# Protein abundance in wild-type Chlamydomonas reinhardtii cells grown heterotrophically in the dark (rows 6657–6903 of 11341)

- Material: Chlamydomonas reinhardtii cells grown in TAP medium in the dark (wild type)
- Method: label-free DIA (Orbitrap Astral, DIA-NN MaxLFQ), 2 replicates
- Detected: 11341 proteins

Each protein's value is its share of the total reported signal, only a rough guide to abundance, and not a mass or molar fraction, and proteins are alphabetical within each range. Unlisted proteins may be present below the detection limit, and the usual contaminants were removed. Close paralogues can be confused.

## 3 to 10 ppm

| gene name | description |
| --- | --- |
| CAO | Chlorophyllide a oxygenase, chloroplastic |
| CFAP99 | Cilia- and flagella-associated protein 99 |
| CHLRE_01g000250v5 | VTT domain-containing protein |
| CHLRE_01g003050v5 | Exocyst complex component Sec8 |
| CHLRE_01g004550v5 | SAM domain-containing protein |
| CHLRE_01g008450v5 | Uncharacterized protein |
| CHLRE_01g009850v5 | Uncharacterized protein |
| CHLRE_01g010550v5 | AB hydrolase-1 domain-containing protein |
| CHLRE_01g010750v5 | Uncharacterized protein |
| CHLRE_01g010864v5 | Prokaryotic-type class I peptide chain release factors domain-containing protein |
| CHLRE_01g012900v5 | ACT domain-containing protein |
| CHLRE_01g015850v5 | Uncharacterized protein |
| CHLRE_01g017350v5 | SET domain-containing protein |
| CHLRE_01g018900v5 | RING-type domain-containing protein |
| CHLRE_01g020264v5 | Atg6 BARA domain-containing protein |
| CHLRE_01g024251v5 | ATP-dependent helicase HrpB |
| CHLRE_01g024300v5 | MPN domain-containing protein |
| CHLRE_01g033700v5 | Uncharacterized protein |
| CHLRE_01g034300v5 | Bud22 domain-containing protein |
| CHLRE_01g036750v5 | Uncharacterized protein |
| CHLRE_01g040400v5 | Uncharacterized protein |
| CHLRE_01g043500v5 | Cytoplasmic tRNA 2-thiolation protein 2 |
| CHLRE_01g044200v5 | Uncharacterized protein |
| CHLRE_01g044900v5 | PhoD-like phosphatase domain-containing protein |
| CHLRE_01g051700v5 | RING-type domain-containing protein |
| CHLRE_01g053950v5 | Uncharacterized protein |
| CHLRE_02g073150v5 | Uncharacterized protein |
| CHLRE_02g073400v5 | Peptidase M3A/M3B catalytic domain-containing protein |
| CHLRE_02g074800v5 | Guanylate cyclase domain-containing protein |
| CHLRE_02g081700v5 | Pherophorin domain-containing protein |
| CHLRE_02g084900v5 | RNA-polymerase II-associated protein 3-like C-terminal domain-containing protein |
| CHLRE_02g085100v5 | Guanylate cyclase domain-containing protein |
| CHLRE_02g086200v5 | Uncharacterized protein |
| CHLRE_02g092284v5 | cysteine dioxygenase |
| CHLRE_02g094400v5 | Thioredoxin domain-containing protein |
| CHLRE_02g095079v5 | BACK domain-containing protein |
| CHLRE_02g095104v5 | SPT2 chromatin protein |
| CHLRE_02g101050v5 | Uncharacterized protein |
| CHLRE_02g104700v5 | SBP-type domain-containing protein |
| CHLRE_02g105300v5 | Uncharacterized protein |
| CHLRE_02g108350v5 | Uncharacterized protein |
| CHLRE_02g111200v5 | Uncharacterized protein |
| CHLRE_02g115250v5 | Uncharacterized protein |
| CHLRE_02g143350v5 | Phosphodiesterase |
| CHLRE_03g144687v5 | RING-type domain-containing protein |
| CHLRE_03g151400v5 | ABC transporter domain-containing protein |
| CHLRE_03g151450v5 | Fe2OG dioxygenase domain-containing protein |
| CHLRE_03g157900v5 | Uncharacterized protein |
| CHLRE_03g162400v5 | TOG domain-containing protein |
| CHLRE_03g171650v5 | RNA helicase |
| CHLRE_03g174150v5 | BTB domain-containing protein |
| CHLRE_03g175800v5 | 16S rRNA (uracil(1498)-N(3))-methyltransferase |
| CHLRE_03g176600v5 | Uncharacterized protein |
| CHLRE_03g181050v5 | Uncharacterized protein |
| CHLRE_03g181100v5 | Uncharacterized protein |
| CHLRE_03g186100v5 | Fe2OG dioxygenase domain-containing protein |
| CHLRE_03g187050v5 | Major facilitator superfamily (MFS) profile domain-containing protein |
| CHLRE_03g190900v5 | PhoD-like phosphatase domain-containing protein |
| CHLRE_03g195050v5 | NADP-dependent oxidoreductase domain-containing protein |
| CHLRE_03g200150v5 | C-CAP/cofactor C-like domain-containing protein |
| CHLRE_03g200655v5 | Fibronectin type III-like domain-containing protein |
| CHLRE_03g202000v5 | Kinesin motor domain-containing protein |
| CHLRE_03g203950v5 | AB hydrolase-1 domain-containing protein |
| CHLRE_03g205000v5 | Uncharacterized protein |
| CHLRE_04g212650v5 | GPN-loop GTPase 3 |
| CHLRE_04g214650v5 | Glycosyl transferase 48 domain-containing protein |
| CHLRE_04g217952v5 | C2HC/C3H-type domain-containing protein |
| CHLRE_04g219200v5 | DUF676 domain-containing protein |
| CHLRE_04g224100v5 | Inosine/uridine-preferring nucleoside hydrolase domain-containing protein |
| CHLRE_04g228400v5 | WRKY domain-containing protein |
| CHLRE_04g230928v5 | Sulfhydryl oxidase |
| CHLRE_04g232402v5 | Uncharacterized protein |
| CHLRE_05g238150v5 | Uncharacterized protein |
| CHLRE_05g238280v5 | Flagellar associated protein |
| CHLRE_05g238950v5 | tRNA/rRNA methyltransferase SpoU type domain-containing protein |
| CHLRE_05g239800v5 | Sulfatase N-terminal domain-containing protein |
| CHLRE_05g241400v5 | FAD-binding FR-type domain-containing protein |
| CHLRE_05g241633v5 | Right handed beta helix domain-containing protein |
| CHLRE_05g244750v5 | Uncharacterized protein |
| CHLRE_05g248550v5 | Uncharacterized protein |
| CHLRE_06g251716v5 | Uncharacterized protein |
| CHLRE_06g255500v5 | Serine aminopeptidase S33 domain-containing protein |
| CHLRE_06g258300v5 | Glycosyltransferase family 92 protein |
| CHLRE_06g261400v5 | Uncharacterized protein |
| CHLRE_06g262000v5 | VTT domain-containing protein |
| CHLRE_06g263950v5 | Cation-transporting P-type ATPase N-terminal domain-containing protein |
| CHLRE_06g269550v5 | Ubiquinone biosynthesis protein |
| CHLRE_06g270050v5 | Uncharacterized protein |
| CHLRE_06g270950v5 | BZIP domain-containing protein |
| CHLRE_06g272200v5 | Sel1-like protein |
| CHLRE_06g275950v5 | Uncharacterized protein |
| CHLRE_06g277350v5 | Histone deacetylase |
| CHLRE_06g277450v5 | Uncharacterized protein |
| CHLRE_06g278101v5 | Serine racemase |
| CHLRE_06g278208v5 | Transcription factor Pur-alpha 1 |
| CHLRE_06g292650v5 | Serine/threonine-protein phosphatase 1 regulatory subunit 10 |
| CHLRE_06g293516v5 | Uncharacterized protein |
| CHLRE_06g299450v5 | OCRE domain-containing protein |
| CHLRE_06g300900v5 | mRNA export factor GLE1 |
| CHLRE_06g303400v5 | EML-like second beta-propeller domain-containing protein |
| CHLRE_06g307900v5 | Uncharacterized protein |
| CHLRE_06g310350v5 | Uncharacterized protein |
| CHLRE_07g312350v5 | DNA primase |
| CHLRE_07g319000v5 | Uncharacterized protein |
| CHLRE_07g322450v5 | Histone-lysine N-methyltransferase |
| CHLRE_07g324400v5 | Uncharacterized protein |
| CHLRE_07g325000v5 | Cytochrome P450 |
| CHLRE_07g330850v5 | Sugar phosphate transporter domain-containing protein |
| CHLRE_07g342100v5 | Uncharacterized protein |
| CHLRE_07g347200v5 | Uncharacterized protein |
| CHLRE_08g358616v5 | PPM-type phosphatase domain-containing protein |
| CHLRE_08g362300v5 | Uncharacterized protein |
| CHLRE_08g363250v5 | Uncharacterized protein |
| CHLRE_08g368750v5 | Uncharacterized protein |
| CHLRE_08g370350v5 | Uncharacterized protein |
| CHLRE_08g375000v5 | Uncharacterized protein |
| CHLRE_08g375801v5 | Uncharacterized protein |
| CHLRE_08g381483v5 | Uncharacterized protein |
| CHLRE_08g385100v5 | EF-hand domain-containing protein |
| CHLRE_09g389801v5 | Uncharacterized protein |
| CHLRE_09g389949v5 | Protein tyrosine phosphatase |
| CHLRE_09g390245v5 | Uncharacterized protein |
| CHLRE_09g396139v5 | AAA+ ATPase domain-containing protein |
| CHLRE_09g399067v5 | Uncharacterized protein |
| CHLRE_09g399439v5 | RING-type domain-containing protein |
| CHLRE_09g400450v5 | Protein kinase domain-containing protein |
| CHLRE_09g401923v5 | Uncharacterized protein |
| CHLRE_09g402330v5 | Protein kinase domain-containing protein |
| CHLRE_09g403600v5 | Uncharacterized protein |
| CHLRE_09g409300v5 | Uncharacterized protein |
| CHLRE_09g411950v5 | Uncharacterized protein |
| CHLRE_09g415750v5 | Major facilitator superfamily (MFS) profile domain-containing protein |
| CHLRE_10g419700v5 | Probable magnesium transporter |
| CHLRE_10g424300v5 | Kinesin motor domain-containing protein |
| CHLRE_10g425501v5 | Transcription initiation factor TFIID subunit 1 |
| CHLRE_10g427350v5 | Cytochrome P450, CYP85 clan |
| CHLRE_10g427550v5 | Nucleotide-diphospho-sugar transferase |
| CHLRE_10g427750v5 | Kinesin-like protein |
| CHLRE_10g428433v5 | Formamidopyrimidine-DNA glycosylase catalytic domain-containing protein |
| CHLRE_10g431400v5 | Metallo-beta-lactamase domain-containing protein |
| CHLRE_10g431500v5 | VWFA domain-containing protein |
| CHLRE_10g437000v5 | YHYH domain-containing protein |
| CHLRE_10g438050v5 | beta-ketoacyl-[acyl-carrier-protein] synthase I |
| CHLRE_10g441150v5 | Uncharacterized protein |
| CHLRE_10g441650v5 | Vacuolar protein sorting-associated protein 13 VPS13 adaptor binding domain-containing protein |
| CHLRE_10g448051v5 | CRAL-TRIO domain-containing protein |
| CHLRE_10g448700v5 | DM2 domain-containing protein |
| CHLRE_10g449100v5 | Mitochondrial carrier protein |
| CHLRE_10g456950v5 | LysM domain-containing protein |
| CHLRE_10g463850v5 | Uncharacterized protein |
| CHLRE_10g464500v5 | DSBA-like thioredoxin domain-containing protein |
| CHLRE_10g466400v5 | Uncharacterized protein |
| CHLRE_11g467530v5 | C-type lectin domain-containing protein |
| CHLRE_11g467566v5 | Uncharacterized protein |
| CHLRE_11g467654v5 | RNA helicase |
| CHLRE_11g476150v5 | Glutamine cyclotransferase |
| CHLRE_11g477150v5 | Uncharacterized protein |
| CHLRE_11g477400v5 | histidine kinase |
| CHLRE_11g478300v5 | S-adenosyl-L-methionine-dependent methyltransferase |
| CHLRE_11g479650v5 | E3 ubiquitin-protein ligase CHIP |
| CHLRE_12g488100v5 | UPF3 domain-containing protein |
| CHLRE_12g496100v5 | Uncharacterized protein |
| CHLRE_12g499450v5 | Uncharacterized protein |
| CHLRE_12g499451v5 | C3H1-type domain-containing protein |
| CHLRE_12g505250v5 | EF-hand domain-containing protein |
| CHLRE_12g513800v5 | Ubiquitin-like domain-containing protein |
| CHLRE_12g515500v5 | C2H2-type domain-containing protein |
| CHLRE_12g522250v5 | Dynamin N-terminal domain-containing protein |
| CHLRE_12g535100v5 | Protein kinase domain-containing protein |
| CHLRE_12g540050v5 | Cyclic nucleotide-binding domain-containing protein |
| CHLRE_12g541950v5 | Uncharacterized protein |
| CHLRE_12g550450v5 | Uncharacterized protein |
| CHLRE_12g551201v5 | N-acetyltransferase domain-containing protein |
| CHLRE_12g551850v5 | NADPH-dependent diflavin oxidoreductase 1 |
| CHLRE_12g552750v5 | Uncharacterized protein |
| CHLRE_12g553800v5 | Uncharacterized protein |
| CHLRE_12g554528v5 | Pentacotripeptide-repeat region of PRORP domain-containing protein |
| CHLRE_13g561800v5 | C2 domain-containing protein |
| CHLRE_13g562062v5 | Uncharacterized protein |
| CHLRE_13g565900v5 | Enhancer of polycomb-like N-terminal domain-containing protein |
| CHLRE_13g571100v5 | Uncharacterized protein |
| CHLRE_13g589000v5 | Uncharacterized protein |
| CHLRE_13g589800v5 | Cation/H+ exchanger transmembrane domain-containing protein |
| CHLRE_13g591501v5 | Pseudouridine synthase I TruA alpha/beta domain-containing protein |
| CHLRE_14g617850v5 | Uncharacterized protein |
| CHLRE_14g619613v5 | Uncharacterized protein |
| CHLRE_14g631850v5 | Uncharacterized protein |
| CHLRE_14g633500v5 | UDENN domain-containing protein |
| CHLRE_15g635700v5 | Protein kinase domain-containing protein |
| CHLRE_16g648750v5 | Uncharacterized protein |
| CHLRE_16g651400v5 | RING-type domain-containing protein |
| CHLRE_16g653450v5 | BAR domain-containing protein |
| CHLRE_16g657000v5 | Transcription initiation factor TFIID subunit 10 |
| CHLRE_16g667450v5 | Tubby C-terminal domain-containing protein |
| CHLRE_16g672200v5 | DUF4378 domain-containing protein |
| CHLRE_16g674200v5 | Uncharacterized protein |
| CHLRE_16g676421v5 | CCT domain-containing protein |
| CHLRE_16g678550v5 | Uncharacterized protein |
| CHLRE_16g678750v5 | DUF7164 domain-containing protein |
| CHLRE_16g680342v5 | Uncharacterized protein |
| CHLRE_16g680588v5 | BZIP domain-containing protein |
| CHLRE_16g683953v5 | SBP-type domain-containing protein |
| CHLRE_16g684603v5 | Uncharacterized protein |
| CHLRE_16g684800v5 | Ubiquitin-like domain-containing protein |
| CHLRE_16g685165v5 | Uncharacterized protein |
| CHLRE_16g686000v5 | G-patch domain-containing protein |
| CHLRE_16g686500v5 | Acid phosphatase |
| CHLRE_16g687450v5 | RCK N-terminal domain-containing protein |
| CHLRE_16g689950v5 | C2 domain-containing protein |
| CHLRE_16g693950v5 | FAS1 domain-containing protein |
| CHLRE_16g696050v5 | Flagellar associated protein |
| CHLRE_17g698650v5 | Glutathione hydrolase |
| CHLRE_17g699350v5 | Methyltransferase domain-containing protein |
| CHLRE_17g702400v5 | Pseudouridine synthase RsuA/RluA-like domain-containing protein |
| CHLRE_17g706650v5 | Uncharacterized protein |
| CHLRE_17g707800v5 | Protein kinase domain-containing protein |
| CHLRE_17g711050v5 | Protein KTI12 homolog |
| CHLRE_17g712250v5 | Protein kinase domain-containing protein |
| CHLRE_17g715200v5 | Disease resistance R13L4/SHOC-2-like LRR domain-containing protein |
| CHLRE_17g715653v5 | Uncharacterized protein |
| CHLRE_17g718185v5 | Uncharacterized protein |
| CHLRE_17g720500v5 | Calponin-homology (CH) domain-containing protein |
| CHLRE_17g720528v5 | N-acetyl-D-glucosamine kinase |
| CHLRE_17g724250v5 | Uncharacterized protein |
| CHLRE_17g726500v5 | Uncharacterized protein |
| CHLRE_17g727801v5 | Pherophorin domain-containing protein |
| CHLRE_17g728200v5 | Vps72/YL1 C-terminal domain-containing protein |
| CHLRE_17g734000v5 | Nuclear speckle splicing regulatory protein 1 N-terminal domain-containing protein |
| CHLRE_17g738850v5 | GYF domain-containing protein |
| CHLRE_17g743947v5 | Uncharacterized protein |
| CHLRE_17g744947v5 | tRNA/rRNA methyltransferase SpoU type domain-containing protein |
| CHLRE_17g746047v5 | Uncharacterized protein |
| CHLRE_17g746247v5 | Uncharacterized protein |
| CHLRE_19g750197v5 | Kinesin motor domain-containing protein |
| Cre02.g076750_4532.1.p |  |
| Cre03.g186300_4532.1.p |  |
| Cre04.g215050_4532.1.p |  |
| Cre07.g312495_4532.1.p |  |
| Cre07.g340400_4532.1.p |  |
| Cre08.g800886_4532.1.p |  |
| Cre11.g801276_4532.1.p |  |
| Cre12.g495100_4532.1.p |  |
| Cre12.g538450_4532.1.p |  |
| Cre12.g801493_4532.1.p |  |
| Cre13.g801510_4532.1.p |  |
| Cre14.g615500_4532.1.p |  |
| MOT1 | Molybdate transporter 1 |